Title: Escherichia coli Putative basic amino acid antiporter YfcC (yfcC) [P39263]

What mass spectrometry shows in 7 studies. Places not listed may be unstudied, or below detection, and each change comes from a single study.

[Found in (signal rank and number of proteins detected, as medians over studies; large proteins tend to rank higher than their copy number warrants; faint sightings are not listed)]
  cultured cells; rank 1400 of 2100 (3 studies, 1300 to 1400)

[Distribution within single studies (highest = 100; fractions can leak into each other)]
  fractions of cultured cells: membrane vesicles, gradient fraction 4 100, membrane vesicles, gradient fraction 3 90, membrane vesicles, gradient fraction 5 85, membrane vesicles, gradient fraction 6 67, down to membrane vesicles 32

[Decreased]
  nitroxoline-resistant mutant M1 vs wild type [Escherichia coli ATCC 25922 grown to early stationary phase in Mueller-Hinton broth]: 2.2-fold (n=4)
  2,2'-dipyridyl (iron chelation) vs no chelator, in tusA deletion [Escherichia coli BW25113 cells grown anaerobically in LB with nitrate]: quantified only in ΔtusA (n=3)

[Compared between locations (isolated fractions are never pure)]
  Tris/Triton X-100-soluble fraction vs Tris-soluble fraction [Escherichia coli K-12 MG1655 cells grown in LB to early stationary phase]: quantified only in Triton-soluble (n=3)